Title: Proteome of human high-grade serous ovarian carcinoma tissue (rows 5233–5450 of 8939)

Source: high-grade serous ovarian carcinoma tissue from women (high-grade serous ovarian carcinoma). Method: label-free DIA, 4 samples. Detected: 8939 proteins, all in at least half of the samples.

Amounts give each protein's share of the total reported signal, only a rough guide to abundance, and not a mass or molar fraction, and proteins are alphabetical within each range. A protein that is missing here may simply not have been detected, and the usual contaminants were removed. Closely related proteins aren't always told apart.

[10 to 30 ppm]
gene_name,accession,description
ABCB10,Q9NRK6,"ATP-binding cassette sub-family B member 10, mitochondrial"
ABCD1,P33897,ATP-binding cassette sub-family D member 1
ABL1,P00519,Tyrosine-protein kinase ABL1
ACAD11,Q709F0,Acyl-CoA dehydrogenase family member 11
ACE,P12821,Angiotensin-converting enzyme
ADH1C,P00326,Alcohol dehydrogenase 1C
AKAP8L,Q9ULX6,A-kinase anchor protein 8-like
ALKBH4,Q9NXW9,Alpha-ketoglutarate-dependent dioxygenase alkB homolog 4
ANAPC4,Q9UJX5,Anaphase-promoting complex subunit 4
ANAPC5,Q9UJX4,Anaphase-promoting complex subunit 5
ANKRD13A,Q8IZ07,Ankyrin repeat domain-containing protein 13A
ANTXR1,Q9H6X2,Anthrax toxin receptor 1
AP4S1,Q9Y587,AP-4 complex subunit sigma-1
AQP5,P55064,Aquaporin-5
ARL2BP,Q9Y2Y0,ADP-ribosylation factor-like protein 2-binding protein
BCAS3,Q9H6U6,BCAS3 microtubule associated cell migration factor
BET1L,Q9NYM9,BET1-like protein
BICD1,Q96G01,Protein bicaudal D homolog 1
BOLA1,Q9Y3E2,BolA-like protein 1
C2orf49,Q9BVC5,Ashwin
CAMLG,P49069,Guided entry of tail-anchored proteins factor CAMLG
CANT1,Q8WVQ1,Soluble calcium-activated nucleotidase 1
CARD9,Q9H257,Caspase recruitment domain-containing protein 9
CC2D1B,Q5T0F9,Coiled-coil and C2 domain-containing protein 1B
CCDC9B,Q6ZUT6,Coiled-coil domain-containing protein 9B
CD99L2,Q8TCZ2,CD99 antigen-like protein 2
CDC27,P30260,Cell division cycle protein 27 homolog
CDK12,Q9NYV4,Cyclin-dependent kinase 12
CEMIP2,Q9UHN6,Cell surface hyaluronidase CEMIP2
CFHR3,Q02985,Complement factor H-related protein 3
CHD1L,Q86WJ1,Chromodomain-helicase-DNA-binding protein 1-like
CHEK2,O96017,Serine/threonine-protein kinase Chk2
CHTF18,Q8WVB6,Chromosome transmission fidelity protein 18 homolog
CKMT2,P17540,"Creatine kinase S-type, mitochondrial"
CKS1B,P61024,Cyclin-dependent kinases regulatory subunit 1
CLDND1,Q9NY35,Claudin domain-containing protein 1
COL4A5,P29400,Collagen alpha-5(IV) chain
CRB3,Q9BUF7,Protein crumbs homolog 3
CRTC2,Q53ET0,CREB-regulated transcription coactivator 2
CTDP1,Q9Y5B0,RNA polymerase II subunit A C-terminal domain phosphatase
DAGLB,Q8NCG7,Diacylglycerol lipase-beta
DCAF1,Q9Y4B6,DDB1- and CUL4-associated factor 1
DDB2,Q92466,DNA damage-binding protein 2
DDX60L,Q5H9U9,Probable ATP-dependent RNA helicase DDX60-like
DECR2,Q9NUI1,"Peroxisomal 2,4-dienoyl-CoA reductase [(3E)-enoyl-CoA-producing]"
DENND2B,P78524,DENN domain-containing protein 2B
DIMT1,Q9UNQ2,Dimethyladenosine transferase
DNA2,P51530,DNA replication ATP-dependent helicase/nuclease DNA2
DYSF,O75923,Dysferlin
E2F4,Q16254,Transcription factor E2F4
ECHDC2,Q86YB7,"Enoyl-CoA hydratase domain-containing protein 2, mitochondrial"
EED,O75530,Polycomb protein EED
EHMT1,Q9H9B1,Histone-lysine N-methyltransferase EHMT1
EIF1AD,Q8N9N8,Probable RNA-binding protein EIF1AD
ELMO2,Q96JJ3,Engulfment and cell motility protein 2
EMILIN1,Q9Y6C2,EMILIN-1
EPS8,Q12929,Epidermal growth factor receptor kinase substrate 8
ERCC3,P19447,General transcription and DNA repair factor IIH helicase/translocase subunit XPB
ERCC4,Q92889,DNA repair endonuclease XPF
FAP,Q12884,Prolyl endopeptidase FAP
FARS2,O95363,"Phenylalanine--tRNA ligase, mitochondrial"
FASTKD2,Q9NYY8,"FAST kinase domain-containing protein 2, mitochondrial"
FBXL8,Q96CD0,F-box/LRR-repeat protein 8
FHOD1,Q9Y613,FH1/FH2 domain-containing protein 1
FITM2,Q8N6M3,Acyl-coenzyme A diphosphatase FITM2
FOXO3,O43524,Forkhead box protein O3
FTSJ1,Q9UET6,tRNA (cytidine(32)/guanosine(34)-2'-O)-methyltransferase
FZD6,O60353,Frizzled-6
GDE1,Q9NZC3,Glycerophosphodiester phosphodiesterase 1
GLE1,Q53GS7,mRNA export factor GLE1
GPRC5B,Q9NZH0,G-protein coupled receptor family C group 5 member B
GRAMD4,Q6IC98,GRAM domain-containing protein 4
HPGDS,O60760,Hematopoietic prostaglandin D synthase
HSCB,Q8IWL3,Iron-sulfur cluster co-chaperone protein HscB
IGFBP5,P24593,Insulin-like growth factor-binding protein 5
IGHV4-4,A0A075B6R2,Immunoglobulin heavy variable 4-4
IGLV5-45,A0A087WSX0,Immunoglobulin lambda variable 5-45
IMP3,Q9NV31,U3 small nucleolar ribonucleoprotein protein IMP3
INPP5K,Q9BT40,Inositol polyphosphate 5-phosphatase K
INTS8,Q75QN2,Integrator complex subunit 8
ITGA2B,P08514,Integrin alpha-IIb
ITGB6,P18564,Integrin beta-6
JUND,P17535,Transcription factor JunD
KCNAB2,Q13303,Voltage-gated potassium channel subunit beta-2
KDM6A,O15550,Lysine-specific demethylase 6A
KIF1A,Q12756,Kinesin-like protein KIF1A
KIF21A,Q7Z4S6,Kinesin-like protein KIF21A
KIF4A,O95239,Chromosome-associated kinesin KIF4A
KIFAP3,Q92845,Kinesin-associated protein 3
KLC2,Q9H0B6,Kinesin light chain 2
KNOP1,Q1ED39,Lysine-rich nucleolar protein 1
LDB1,Q86U70,LIM domain-binding protein 1
LIMS3/LIMS4,P0CW19,LIM and senescent cell antigen-like-containing domain protein 3
LMBRD1,Q9NUN5,Lysosomal cobalamin transport escort protein LMBD1
LRIG1,Q96JA1,Leucine-rich repeats and immunoglobulin-like domains protein 1
MAEA,Q7L5Y9,E3 ubiquitin-protein transferase MAEA
MAPK10,P53779,Mitogen-activated protein kinase 10
MAPRE2,Q15555,Microtubule-associated protein RP/EB family member 2
MAPT,P10636,Microtubule-associated protein tau
MARK3,P27448,MAP/microtubule affinity-regulating kinase 3
MB,P02144,Myoglobin
MBOAT1,Q6ZNC8,Membrane-bound glycerophospholipid O-acyltransferase 1
MED1,Q15648,Mediator of RNA polymerase II transcription subunit 1
MED17,Q9NVC6,Mediator of RNA polymerase II transcription subunit 17
MED18,Q9BUE0,Mediator of RNA polymerase II transcription subunit 18
MED30,Q96HR3,Mediator of RNA polymerase II transcription subunit 30
MICOS13,Q5XKP0,MICOS complex subunit MIC13
MKRN2,Q9H000,E3 ubiquitin-protein ligase makorin-2
MLH1,P40692,DNA mismatch repair protein Mlh1
MMP2,P08253,72 kDa type IV collagenase
MMTAG2,Q9BU76,Multiple myeloma tumor-associated protein 2
MRPS18C,Q9Y3D5,Small ribosomal subunit protein bS18m
MST1,P26927,Hepatocyte growth factor-like protein
MT2A,P02795,Metallothionein-2
MTHFR,P42898,Methylenetetrahydrofolate reductase (NADPH)
MTRES1,Q9P0P8,Mitochondrial transcription rescue factor 1
MYL6B,P14649,Myosin light chain 6B
MYO18A,Q92614,Unconventional myosin-XVIIIa
NAAA,Q02083,N-acylethanolamine-hydrolyzing acid amidase
NEDD4L,Q96PU5,E3 ubiquitin-protein ligase NEDD4-like
NF2,P35240,Merlin
NFIC,P08651,Nuclear factor 1 C-type
NHLRC3,Q5JS37,NHL repeat-containing protein 3
NIPBL,Q6KC79,Nipped-B-like protein
NMNAT1,Q9HAN9,Nicotinamide/nicotinic acid mononucleotide adenylyltransferase 1
NMRAL1,Q9HBL8,NmrA-like family domain-containing protein 1
NMT2,O60551,Glycylpeptide N-tetradecanoyltransferase 2
NR2C2,P49116,Nuclear receptor subfamily 2 group C member 2
NSA2,O95478,Ribosome biogenesis protein NSA2 homolog
NUF2,Q9BZD4,Kinetochore protein Nuf2
NUMBL,Q9Y6R0,Numb-like protein
OSGEPL1,Q9H4B0,"tRNA N6-adenosine threonylcarbamoyltransferase, mitochondrial"
PALD1,Q9ULE6,Paladin
PDCD2L,Q9BRP1,Programmed cell death protein 2-like
PDK3,Q15120,"[Pyruvate dehydrogenase (acetyl-transferring)] kinase isozyme 3, mitochondrial"
PGPEP1,Q9NXJ5,Pyroglutamyl-peptidase 1
PHF23,Q9BUL5,PHD finger protein 23
PITPNM1,O00562,Membrane-associated phosphatidylinositol transfer protein 1
PLEKHA2,Q9HB19,Pleckstrin homology domain-containing family A member 2
PLEKHA6,Q9Y2H5,Pleckstrin homology domain-containing family A member 6
POLR1A,O95602,DNA-directed RNA polymerase I subunit RPA1
POLR3A,O14802,DNA-directed RNA polymerase III subunit RPC1
PPAN,Q9NQ55,Suppressor of SWI4 1 homolog
PPIP5K2,O43314,Inositol hexakisphosphate and diphosphoinositol-pentakisphosphate kinase 2
PRKRIP1,Q9H875,PRKR-interacting protein 1
PRORP,O15091,Mitochondrial ribonuclease P catalytic subunit
PRTFDC1,Q9NRG1,Phosphoribosyltransferase domain-containing protein 1
PTGR3,Q8N4Q0,Prostaglandin reductase 3
PTPN14,Q15678,Tyrosine-protein phosphatase non-receptor type 14
PYURF,Q96I23,"Protein preY, mitochondrial"
QRSL1,Q9H0R6,"Glutamyl-tRNA(Gln) amidotransferase subunit A, mitochondrial"
RBSN,Q9H1K0,Rabenosyn-5
RCL1,Q9Y2P8,RNA 3'-terminal phosphate cyclase-like protein
RECK,O95980,Reversion-inducing cysteine-rich protein with Kazal motifs
RFK,Q969G6,Riboflavin kinase
RHD,Q02161,Blood group Rh(D) polypeptide
RHOF,Q9HBH0,Rho-related GTP-binding protein RhoF
RNF185,Q96GF1,E3 ubiquitin-protein ligase RNF185
RRP8,O43159,Ribosomal RNA-processing protein 8
RTP4,Q96DX8,Receptor-transporting protein 4
RWDD4,Q6NW29,RWD domain-containing protein 4
SCRN3,Q0VDG4,Secernin-3
SERPINB5,P36952,Serpin B5
SFSWAP,Q12872,"Splicing factor, suppressor of white-apricot homolog"
SFT2D2,O95562,Vesicle transport protein SFT2B
SGCB,Q16585,Beta-sarcoglycan
SIDT2,Q8NBJ9,SID1 transmembrane family member 2
SIRPA,P78324,Tyrosine-protein phosphatase non-receptor type substrate 1
SLC29A1,Q99808,Equilibrative nucleoside transporter 1
SLC35A3,Q9Y2D2,UDP-N-acetylglucosamine transporter
SLC35F2,Q8IXU6,Solute carrier family 35 member F2
SLC38A10,Q9HBR0,Solute carrier family 38 member 10
SLC66A2,Q8N2U9,Solute carrier family 66 member 2
SLC7A5,Q01650,Large neutral amino acids transporter small subunit 1
SLFN11,Q7Z7L1,Schlafen family member 11
SMAD3,P84022,Mothers against decapentaplegic homolog 3
SMG8,Q8ND04,Nonsense-mediated mRNA decay factor SMG8
SMIM12,Q96EX1,Small integral membrane protein 12
SMYD3,Q9H7B4,Histone-lysine N-methyltransferase SMYD3
SNUPN,O95149,Snurportin-1
SNX33,Q8WV41,Sorting nexin-33
SNX4,O95219,Sorting nexin-4
SRGAP3,O43295,SLIT-ROBO Rho GTPase-activating protein 3
STEAP3,Q658P3,Metalloreductase STEAP3
TACC3,Q9Y6A5,Transforming acidic coiled-coil-containing protein 3
TANC1,Q9C0D5,Protein TANC1
TBC1D1,Q86TI0,TBC1 domain family member 1
TBC1D2,Q9BYX2,TBC1 domain family member 2A
TIMM10B,Q9Y5J6,Mitochondrial import inner membrane translocase subunit Tim10 B
TJAP1,Q5JTD0,Tight junction-associated protein 1
TLE4,Q04727,Transducin-like enhancer protein 4
TMF1,P82094,TATA element modulatory factor
TOR2A,Q5JU69,Torsin-2A
TRAFD1,O14545,TRAF-type zinc finger domain-containing protein 1
TRIM65,Q6PJ69,E3 ubiquitin-protein ligase TRIM65
TRMT61A,Q96FX7,tRNA (adenine(58)-N(1))-methyltransferase catalytic subunit TRMT61A
TSC2,P49815,Tuberin
TTC13,Q8NBP0,Tetratricopeptide repeat protein 13
TVP23B,Q9NYZ1,Golgi apparatus membrane protein TVP23 homolog B
UBE2F,Q969M7,NEDD8-conjugating enzyme UBE2F
UBP1,Q9NZI7,Upstream-binding protein 1
UBR2,Q8IWV8,E3 ubiquitin-protein ligase UBR2
UBTF,P17480,Nucleolar transcription factor 1
UNK,Q9C0B0,RING finger protein unkempt homolog
UQCC6,Q69YU5,Ubiquinol-cytochrome c reductase complex assembly factor 6
URI1,O94763,Unconventional prefoldin RPB5 interactor 1
VIPAS39,Q9H9C1,Spermatogenesis-defective protein 39 homolog
VPS37C,A5D8V6,Vacuolar protein sorting-associated protein 37C
WDR55,Q9H6Y2,WD repeat-containing protein 55
XIAP,P98170,E3 ubiquitin-protein ligase XIAP
XYLB,O75191,Xylulose kinase
ZBTB7A,O95365,Zinc finger and BTB domain-containing protein 7A
ZC3H13,Q5T200,Zinc finger CCCH domain-containing protein 13
ZC3H18,Q86VM9,Zinc finger CCCH domain-containing protein 18
ZDHHC20,Q5W0Z9,Palmitoyltransferase ZDHHC20
ZFTRAF1,P0DTL6,Zinc finger TRAF-type-containing protein 1
ZNF148,Q9UQR1,Zinc finger protein 148
ZNF326,Q5BKZ1,DBIRD complex subunit ZNF326